## Os07g0626800, Os07g0626800 protein in Oryza sativa

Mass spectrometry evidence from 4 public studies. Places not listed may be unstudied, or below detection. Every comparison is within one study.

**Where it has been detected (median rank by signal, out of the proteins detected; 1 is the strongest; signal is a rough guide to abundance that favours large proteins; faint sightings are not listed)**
seedling	rank 1300 of 4200 (1 study)
leaf	rank 2400 of 7000 (2 studies, 1700 to 3200)
shoot (Oryza sativa with Rhizoctonia solani)	rank 3000 of 4300 (1 study)
shoot	rank 3000 of 4300 (1 study)